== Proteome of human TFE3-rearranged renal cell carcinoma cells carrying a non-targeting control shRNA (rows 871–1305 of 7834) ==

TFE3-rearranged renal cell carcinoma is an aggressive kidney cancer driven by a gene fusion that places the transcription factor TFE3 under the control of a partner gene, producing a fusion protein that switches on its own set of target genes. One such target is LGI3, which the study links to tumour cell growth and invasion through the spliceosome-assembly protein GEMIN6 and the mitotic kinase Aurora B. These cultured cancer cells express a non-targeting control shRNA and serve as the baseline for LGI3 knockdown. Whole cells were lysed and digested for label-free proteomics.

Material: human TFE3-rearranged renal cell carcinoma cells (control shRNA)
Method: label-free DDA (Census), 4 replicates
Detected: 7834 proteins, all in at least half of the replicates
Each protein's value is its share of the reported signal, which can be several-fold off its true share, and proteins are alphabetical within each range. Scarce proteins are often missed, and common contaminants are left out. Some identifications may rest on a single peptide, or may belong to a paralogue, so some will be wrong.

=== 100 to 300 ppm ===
ABCC1 Multidrug resistance-associated protein 1
ABCD3 ATP-binding cassette sub-family D member 3
ABCE1 ATP-binding cassette sub-family E member 1
ACBD3 Golgi resident protein GCP60
ACBD5 Acyl-CoA-binding domain-containing protein 5
ACO2 Aconitate hydratase, mitochondrial
ACSF2 Medium-chain acyl-CoA ligase ACSF2, mitochondrial
ACTR2 Actin-related protein 2
ADAM9 Disintegrin and metalloproteinase domain-containing protein 9
ADH5 Alcohol dehydrogenase class-3
ADNP Activity-dependent neuroprotector homeobox protein
AFG3L2 Mitochondrial inner membrane m-AAA protease component AFG3L2
AGPS Alkyldihydroxyacetonephosphate synthase, peroxisomal
AHCYL2 Adenosylhomocysteinase 3
AKR1B15 Aldo-keto reductase family 1 member B15
ALCAM CD166 antigen
ALDH1B1 Aldehyde dehydrogenase X, mitochondrial
ALDH1L2 Mitochondrial 10-formyltetrahydrofolate dehydrogenase
ALDOC Fructose-bisphosphate aldolase C
ALYREF THO complex subunit 4
ANXA1 Annexin A1
AP2A1 AP-2 complex subunit alpha-1
AP2A2 AP-2 complex subunit alpha-2
API5 Apoptosis inhibitor 5
APOL2 Apolipoprotein L2
AQR RNA helicase aquarius
ARFGAP1 ADP-ribosylation factor GTPase-activating protein 1
ARFGEF2 Brefeldin A-inhibited guanine nucleotide-exchange protein 2
ARID1A AT-rich interactive domain-containing protein 1A
ARID1B AT-rich interactive domain-containing protein 1B
ARID4B AT-rich interactive domain-containing protein 4B
ARMCX1 Armadillo repeat-containing X-linked protein 1
ARPC1B Actin-related protein 2/3 complex subunit 1B
ASAH1 Acid ceramidase
ATF7IP Activating transcription factor 7-interacting protein 1
ATIC Bifunctional purine biosynthesis protein ATIC
ATP13A1 Endoplasmic reticulum transmembrane helix translocase
ATP1A4 Sodium/potassium-transporting ATPase subunit alpha-4
ATP1B1 Sodium/potassium-transporting ATPase subunit beta-1
ATP2B2 Plasma membrane calcium-transporting ATPase 2
ATP2B3 Plasma membrane calcium-transporting ATPase 3
ATP2C1 Calcium-transporting ATPase type 2C member 1
ATP5F1D ATP synthase F(1) complex subunit delta, mitochondrial
ATP6V0A1 V-type proton ATPase 116 kDa subunit a 1
ATP6V1A V-type proton ATPase catalytic subunit A
ATP6V1B2 V-type proton ATPase subunit B, brain isoform
ATXN2L Ataxin-2-like protein
BAG3 BAG family molecular chaperone regulator 3
BOD1L1 Biorientation of chromosomes in cell division protein 1-like 1
BUB3 Mitotic checkpoint protein BUB3
CAD Multifunctional protein CAD
CAMK2G Calcium/calmodulin-dependent protein kinase type II subunit gamma
CAPRIN1 Caprin-1
CAVIN1 Caveolae-associated protein 1
CBX3 Chromobox protein homolog 3
CD151 CD151 antigen
CDCP1 CUB domain-containing protein 1
CDKN2AIP CDKN2A-interacting protein
CEP128 Centrosomal protein of 128 kDa
CEP290 Centrosomal protein of 290 kDa
CFAP44 Cilia- and flagella-associated protein 44
CGNL1 Cingulin-like protein 1
CHCHD2 Coiled-coil-helix-coiled-coil-helix domain-containing protein 2
CHCHD4 Mitochondrial intermembrane space import and assembly protein 40
CHD5 Chromodomain-helicase-DNA-binding protein 5
CHD8 Chromodomain-helicase-DNA-binding protein 8
CHTOP Chromatin target of PRMT1 protein
CIT Citron Rho-interacting kinase
CKAP5 Cytoskeleton-associated protein 5
CLASP1 CLIP-associating protein 1
CLIC1 Chloride intracellular channel protein 1
CLIC4 Chloride intracellular channel protein 4
CNDP2 Cytosolic non-specific dipeptidase
CNPY2 Protein canopy homolog 2
CNPY3 Protein canopy homolog 3
CNTNAP1 Contactin-associated protein 1
COL14A1 Collagen alpha-1(XIV) chain
COL5A2 Collagen alpha-2(V) chain
COLGALT1 Procollagen galactosyltransferase 1
COPB1 Coatomer subunit beta
COX6B1 Cytochrome c oxidase subunit 6B1
CPD Carboxypeptidase D
CPT1A Carnitine O-palmitoyltransferase 1, liver isoform
CPVL Probable serine carboxypeptidase CPVL
CROCC Rootletin
CSTF2 Cleavage stimulation factor subunit 2
CTNNA2 Catenin alpha-2
CYB5R3 NADH-cytochrome b5 reductase 3
CYFIP1 Cytoplasmic FMR1-interacting protein 1
DARS1 Aspartate--tRNA ligase, cytoplasmic
DDOST Dolichyl-diphosphooligosaccharide--protein glycosyltransferase 48 kDa subunit
DDX23 Probable ATP-dependent RNA helicase DDX23
DDX39A ATP-dependent RNA helicase DDX39A
DDX46 Probable ATP-dependent RNA helicase DDX46
DDX50 ATP-dependent RNA helicase DDX50
DECR1 2,4-dienoyl-CoA reductase [(3E)-enoyl-CoA-producing], mitochondrial
DHCR7 7-dehydrocholesterol reductase
DHX8 ATP-dependent RNA helicase DHX8
DIAPH1 Protein diaphanous homolog 1
DIDO1 Death-inducer obliterator 1
DKC1 H/ACA ribonucleoprotein complex subunit DKC1
DLAT Dihydrolipoyllysine-residue acetyltransferase component of pyruvate dehydrogenase complex, mitochondrial
DMD Dystrophin
DNAJB11 DnaJ homolog subfamily B member 11
DNAJC11 DnaJ homolog subfamily C member 11
DNAJC13 DnaJ homolog subfamily C member 13
DNMT1 DNA (cytosine-5)-methyltransferase 1
DOCK9 Dedicator of cytokinesis protein 9
DSP Desmoplakin
DYSF Dysferlin
EBNA1BP2 Probable rRNA-processing protein EBP2
EDC3 Enhancer of mRNA-decapping protein 3
EEF1D Elongation factor 1-delta
EHHADH Peroxisomal bifunctional enzyme
EIF2S2 Eukaryotic translation initiation factor 2 subunit 2
EIF3C Eukaryotic translation initiation factor 3 subunit C
EIF3E Eukaryotic translation initiation factor 3 subunit E
EIF3G Eukaryotic translation initiation factor 3 subunit G
EIF4B Eukaryotic translation initiation factor 4B
EIF4G2 Eukaryotic translation initiation factor 4 gamma 2
EIF4G3 Eukaryotic translation initiation factor 4 gamma 3
EIF5A2 Eukaryotic translation initiation factor 5A-2
EIF6 Eukaryotic translation initiation factor 6
ENO2 Gamma-enolase
EPB41 Protein 4.1
EPHB2 Ephrin type-B receptor 2
EPHX1 Epoxide hydrolase 1
ERBIN Erbin
ERC1 ELKS/Rab6-interacting/CAST family member 1
ERCC6L DNA excision repair protein ERCC-6-like
ERLIN1 Erlin-1
ESF1 ESF1 homolog
ESYT2 Extended synaptotagmin-2
EWSR1 RNA-binding protein EWS
EXOC6 Exocyst complex component 6
EXOSC10 Exosome complex component 10
F11R Junctional adhesion molecule A
FAM120A Constitutive coactivator of PPAR-gamma-like protein 1
FAM3C Protein FAM3C
FBL rRNA 2'-O-methyltransferase fibrillarin
FDXR NADPH:adrenodoxin oxidoreductase, mitochondrial
FKBP4 Peptidyl-prolyl cis-trans isomerase FKBP4
FLOT2 Flotillin-2
FMR1 Fragile X messenger ribonucleoprotein 1
FNBP1L Formin-binding protein 1-like
FSCN1 Fascin
FXR1 RNA-binding protein FXR1
FYTTD1 UAP56-interacting factor
G3BP1 Ras GTPase-activating protein-binding protein 1
GALNT2 Polypeptide N-acetylgalactosaminyltransferase 2
GART Trifunctional purine biosynthetic protein adenosine-3
GATAD2A Transcriptional repressor p66-alpha
GATAD2B Transcriptional repressor p66-beta
GBP1 Guanylate-binding protein 1
GMPS GMP synthase [glutamine-hydrolyzing]
GNA11 Guanine nucleotide-binding protein subunit alpha-11
GNA13 Guanine nucleotide-binding protein subunit alpha-13
GNAI3 Guanine nucleotide-binding protein G(i) subunit alpha-3
GNAQ Guanine nucleotide-binding protein G(q) subunit alpha
GNB3 Guanine nucleotide-binding protein G(I)/G(S)/G(T) subunit beta-3
GNG12 Guanine nucleotide-binding protein G(I)/G(S)/G(O) subunit gamma-12
GOLGA5 Golgin subfamily A member 5
GOLM1 Golgi membrane protein 1
GSTO1 Glutathione S-transferase omega-1
GUF1 Translation factor GUF1, mitochondrial
H1-10 Histone H1.10
HCFC1 Host cell factor 1
HDGFL2 Hepatoma-derived growth factor-related protein 2
HEATR1 HEAT repeat-containing protein 1
HIBADH 3-hydroxyisobutyrate dehydrogenase, mitochondrial
HKDC1 Hexokinase HKDC1
HLA-H Putative HLA class I histocompatibility antigen, alpha chain H
HMG20B SWI/SNF-related matrix-associated actin-dependent regulator of chromatin subfamily E member 1-related
HMGB2 High mobility group protein B2
HMGN4 High mobility group nucleosome-binding domain-containing protein 4
HNRNPA0 Heterogeneous nuclear ribonucleoprotein A0
HOOK2 Protein Hook homolog 2
HSPB1 Heat shock protein beta-1
HSPG2 Basement membrane-specific heparan sulfate proteoglycan core protein
IARS1 Isoleucine--tRNA ligase, cytoplasmic
IDH3A Isocitrate dehydrogenase [NAD] subunit alpha, mitochondrial
IFI16 Gamma-interferon-inducible protein 16
IGF2BP2 Insulin-like growth factor 2 mRNA-binding protein 2
IGF2BP3 Insulin-like growth factor 2 mRNA-binding protein 3
IK Protein Red
IMPDH2 Inosine-5'-monophosphate dehydrogenase 2
INCENP Inner centromere protein
IPO5 Importin-5
IPO7 Importin-7
ITPR1 Inositol 1,4,5-trisphosphate-gated calcium channel ITPR1
ITPR2 Inositol 1,4,5-trisphosphate-gated calcium channel ITPR2
ITSN2 Intersectin-2
JCAD Junctional cadherin 5-associated protein
JUP Junction plakoglobin
KARS1 Lysine--tRNA ligase
KIF13B Kinesin-like protein KIF13B
KIF16B Kinesin-like protein KIF16B
KIF21A Kinesin-like protein KIF21A
KIF4B Chromosome-associated kinesin KIF4B
LARP1 La-related protein 1
LRBA Lipopolysaccharide-responsive and beige-like anchor protein
LRRC8C Volume-regulated anion channel subunit LRRC8C
LRRFIP2 Leucine-rich repeat flightless-interacting protein 2
LUC7L2 Putative RNA-binding protein Luc7-like 2
MAD1L1 Mitotic spindle assembly checkpoint protein MAD1
MARCKSL1 MARCKS-related protein
MAST4 Microtubule-associated serine/threonine-protein kinase 4
MBOAT7 Membrane-bound acylglycerophosphatidylinositol O-acyltransferase MBOAT7
MCM2 DNA replication licensing factor MCM2
MCM4 DNA replication licensing factor MCM4
MCM7 DNA replication licensing factor MCM7
MGST1 Microsomal glutathione S-transferase 1
MICU1 Calcium uptake protein 1, mitochondrial
MLEC Malectin
MOGS Mannosyl-oligosaccharide glucosidase
MPRIP Myosin phosphatase Rho-interacting protein
MT1H Metallothionein-1H
MYH2 Myosin-2
MYH3 Myosin-3
MYH8 Myosin-8
MYLK Myosin light chain kinase, smooth muscle
MYO6 Unconventional myosin-VI
MYSM1 Deubiquitinase MYSM1
NAA35 N-alpha-acetyltransferase 35, NatC auxiliary subunit
NARS1 Asparagine--tRNA ligase, cytoplasmic
NBAS NBAS subunit of NRZ tethering complex
NCBP1 Nuclear cap-binding protein subunit 1
NCKAP1 Nck-associated protein 1
NCLN BOS complex subunit NCLN
NCOA5 Nuclear receptor coactivator 5
NCOR1 Nuclear receptor corepressor 1
NDUFA10 NADH dehydrogenase [ubiquinone] 1 alpha subcomplex subunit 10, mitochondrial
NDUFB10 NADH dehydrogenase [ubiquinone] 1 beta subcomplex subunit 10
NFKB2 Nuclear factor NF-kappa-B p100 subunit
NHERF1 Na(+)/H(+) exchange regulatory cofactor NHE-RF1
NME2 Nucleoside diphosphate kinase B
NOC2L Nucleolar complex protein 2 homolog
NOC3L Nucleolar complex protein 3 homolog
NOL6 Nucleolar protein 6
NSD1 Histone-lysine N-methyltransferase, H3 lysine-36 specific
NUP107 Nuclear pore complex protein Nup107
NXF1 Nuclear RNA export factor 1
OLA1 Obg-like ATPase 1
OSBPL8 Oxysterol-binding protein-related protein 8
P3H1 Prolyl 3-hydroxylase 1
PABPC3 Polyadenylate-binding protein 3
PAICS Bifunctional phosphoribosylaminoimidazole carboxylase/phosphoribosylaminoimidazole succinocarboxamide synthetase
PALLD Palladin
PBRM1 Protein polybromo-1
PCK2 Phosphoenolpyruvate carboxykinase [GTP], mitochondrial
PCNA Proliferating cell nuclear antigen
PCYOX1 Prenylcysteine oxidase 1
PDCD6IP Programmed cell death 6-interacting protein
PDHX Pyruvate dehydrogenase protein X component, mitochondrial
PEBP1 Phosphatidylethanolamine-binding protein 1
PES1 Pescadillo homolog
PFKL ATP-dependent 6-phosphofructokinase, liver type
PGM1 Phosphoglucomutase-1
PGRMC2 Membrane-associated progesterone receptor component 2
PHIP PH-interacting protein
PI4KA Phosphatidylinositol 4-kinase alpha
PIK3C2A Phosphatidylinositol 4-phosphate 3-kinase C2 domain-containing subunit alpha
PITRM1 Presequence protease, mitochondrial
PKLR Pyruvate kinase PKLR
PLEKHA5 Pleckstrin homology domain-containing family A member 5
PLIN2 Perilipin-2
PMPCA Mitochondrial-processing peptidase subunit alpha
PNN Pinin
PNPLA6 Patatin-like phospholipase domain-containing protein 6
POLR1A DNA-directed RNA polymerase I subunit RPA1
POLR2B DNA-directed RNA polymerase II subunit RPB2
POLR3A DNA-directed RNA polymerase III subunit RPC1
PPFIBP1 Liprin-beta-1
PPIG Peptidyl-prolyl cis-trans isomerase G
PPT1 Palmitoyl-protein thioesterase 1
PRDX4 Peroxiredoxin-4
PRDX5 Peroxiredoxin-5, mitochondrial
PRIM1 DNA primase small subunit
PSMA6 Proteasome subunit alpha type-6
PSMC1 26S proteasome regulatory subunit 4
PSMC3 26S proteasome regulatory subunit 6A
PSMC5 26S proteasome regulatory subunit 8
PSMD12 26S proteasome non-ATPase regulatory subunit 12
PSMD3 26S proteasome non-ATPase regulatory subunit 3
PTRH2 Peptidyl-tRNA hydrolase 2, mitochondrial
PUF60 Poly(U)-binding-splicing factor PUF60
PYCR2 Pyrroline-5-carboxylate reductase 2
PYGB Glycogen phosphorylase, brain form
RAB11A Ras-related protein Rab-11A
RAB11FIP1 Rab11 family-interacting protein 1
RAB35 Ras-related protein Rab-35
RAB3A Ras-related protein Rab-3A
RAB3B Ras-related protein Rab-3B
RAB3D Ras-related protein Rab-3D
RAB8A Ras-related protein Rab-8A
RAB8B Ras-related protein Rab-8B
RAD23B UV excision repair protein RAD23 homolog B
RAI1 Retinoic acid-induced protein 1
RAI14 Ankycorbin
RALA Ras-related protein Ral-A
RALGAPA2 Ral GTPase-activating protein subunit alpha-2
RBM10 RNA-binding protein 10
RBM25 RNA-binding protein 25
RBM39 RNA-binding protein 39
RBM4 RNA-binding protein 4
RBM6 RNA-binding protein 6
RECQL ATP-dependent DNA helicase Q1
REEP5 Receptor expression-enhancing protein 5
REPS1 RalBP1-associated Eps domain-containing protein 1
RGPD1 RANBP2-like and GRIP domain-containing protein 1
RGPD2 RANBP2-like and GRIP domain-containing protein 2
RHOA Transforming protein RhoA
RIF1 Telomere-associated protein RIF1
RNF40 E3 ubiquitin-protein ligase BRE1B
RPA1 Replication protein A 70 kDa DNA-binding subunit
RPL10 Large ribosomal subunit protein uL16
RPL15 Large ribosomal subunit protein eL15
RPL24 Large ribosomal subunit protein eL24
RPL26L1 Ribosomal protein uL24-like
RPL35 Large ribosomal subunit protein uL29
RPL35A Large ribosomal subunit protein eL33
RPL37A Large ribosomal subunit protein eL43
RPS10 Small ribosomal subunit protein eS10
RPS10P5 Putative ribosomal protein eS10-like
RPS16 Small ribosomal subunit protein uS9
RPS25 Small ribosomal subunit protein eS25
RPS27 Small ribosomal subunit protein eS27
RPS4Y1 Small ribosomal subunit protein eS4, Y isoform 1
RPS7 Small ribosomal subunit protein eS7
RRP1 Ribosomal RNA processing protein 1 homolog A
RRP1B Ribosomal RNA processing protein 1 homolog B
RTCB RNA-splicing ligase RtcB homolog
S100A10 Protein S100-A10
S100A6 Protein S100-A6
SART3 Spliceosome associated factor 3, U4/U6 recycling protein
SCAF4 SR-related and CTD-associated factor 4
SCAMP1 Secretory carrier-associated membrane protein 1
SCAMP3 Secretory carrier-associated membrane protein 3
SCRIB Protein scribble homolog
SEC16A Protein transport protein Sec16A
SEC23A Protein transport protein Sec23A
SEC61B Protein transport protein Sec61 subunit beta
SEC63 Translocation protein SEC63 homolog
SEPTIN11 Septin-11
SEPTIN7 Septin-7
SEPTIN8 Septin-8
SET Protein SET
SETX Probable helicase senataxin
SF1 Splicing factor 1
SF3A2 Splicing factor 3A subunit 2
SFN 14-3-3 protein sigma
SGPL1 Sphingosine-1-phosphate lyase 1
SIPA1 Signal-induced proliferation-associated protein 1
SLC25A13 Electrogenic aspartate/glutamate antiporter SLC25A13, mitochondrial
SLC29A1 Equilibrative nucleoside transporter 1
SLC35B2 Adenosine 3'-phospho 5'-phosphosulfate transporter 1
SLC38A10 Solute carrier family 38 member 10
SLC44A1 Choline transporter-like protein 1
SLK STE20-like serine/threonine-protein kinase
SLX9 Ribosome biogenesis protein SLX9 homolog
SMARCA2 SWI/SNF-related matrix-associated actin-dependent regulator of chromatin subfamily A member 2
SMCHD1 Structural maintenance of chromosomes flexible hinge domain-containing protein 1
SMS Spermine synthase
SNAP23 Synaptosomal-associated protein 23
SNRPA1 U2 small nuclear ribonucleoprotein A'
SNRPB Small nuclear ribonucleoprotein-associated proteins B and B'
SNRPB2 U2 small nuclear ribonucleoprotein B''
SNRPE Small nuclear ribonucleoprotein E
SNRPN Small nuclear ribonucleoprotein-associated protein N
SNU13 NHP2-like protein 1
SNX1 Sorting nexin-1
SNX2 Sorting nexin-2
SP100 Nuclear autoantigen Sp-100
SPAG9 C-Jun-amino-terminal kinase-interacting protein 4
SPECC1 Cytospin-B
SRC Proto-oncogene tyrosine-protein kinase Src
SRP68 Signal recognition particle subunit SRP68
SRPRA Signal recognition particle receptor subunit alpha
SRSF2 Serine/arginine-rich splicing factor 2
SSR4 Translocon-associated protein subunit delta
SSRP1 FACT complex subunit SSRP1
STAT3 Signal transducer and activator of transcription 3
STK10 Serine/threonine-protein kinase 10
STMN2 Stathmin-2
STRBP Spermatid perinuclear RNA-binding protein
STX12 Syntaxin-12
SUGP2 SURP and G-patch domain-containing protein 2
SUMO3 Small ubiquitin-related modifier 3
SUPV3L1 ATP-dependent RNA helicase SUPV3L1, mitochondrial
TAGLN Transgelin
TARS1 Threonine--tRNA ligase 1, cytoplasmic
TASOR Protein TASOR
TASOR2 Protein TASOR 2
TBC1D5 TBC1 domain family member 5
TCEA1 Transcription elongation factor A protein 1
TCERG1 Transcription elongation regulator 1
TGOLN2 Trans-Golgi network integral membrane protein 2
TIAL1 Nucleolysin TIAR
TIMM44 Mitochondrial import inner membrane translocase subunit TIM44
TJP2 Tight junction protein 2
TMED9 Transmembrane emp24 domain-containing protein 9
TMEM214 Transmembrane protein 214
TMTC3 Protein O-mannosyl-transferase TMTC3
TNIP1 TNFAIP3-interacting protein 1
TNKS1BP1 182 kDa tankyrase-1-binding protein
TNPO1 Transportin-1
TPP2 Tripeptidyl-peptidase 2
TRIO Triple functional domain protein
TXLNG Gamma-taxilin
U2SURP U2 snRNP-associated SURP motif-containing protein
UBR5 E3 ubiquitin-protein ligase UBR5
UBXN4 UBX domain-containing protein 4
UFL1 E3 UFM1-protein ligase 1
UPF1 Regulator of nonsense transcripts 1
UQCRFS1P1 Putative cytochrome b-c1 complex subunit Rieske-like protein 1
USP14 Ubiquitin carboxyl-terminal hydrolase 14
USP5 Ubiquitin carboxyl-terminal hydrolase 5
USP9X Ubiquitin carboxyl-terminal hydrolase 9X
UTP20 Small subunit processome component 20 homolog
VPS13C Intermembrane lipid transfer protein VPS13C
WAPL Wings apart-like protein homolog
WASHC2A WASH complex subunit 2A
WASHC2C WASH complex subunit 2C
WDR1 WD repeat-containing protein 1
WDTC1 WD and tetratricopeptide repeats protein 1
YBX3 Y-box-binding protein 3
ZC3H11A Zinc finger CCCH domain-containing protein 11A
ZC3H15 Zinc finger CCCH domain-containing protein 15
ZC3HAV1 Zinc finger CCCH-type antiviral protein 1
ZFHX4 Zinc finger homeobox protein 4
ZMPSTE24 CAAX prenyl protease 1 homolog
ZNF236 Zinc finger protein 236
ZNF326 DBIRD complex subunit ZNF326
ZNF638 Zinc finger protein 638
ZYX Zyxin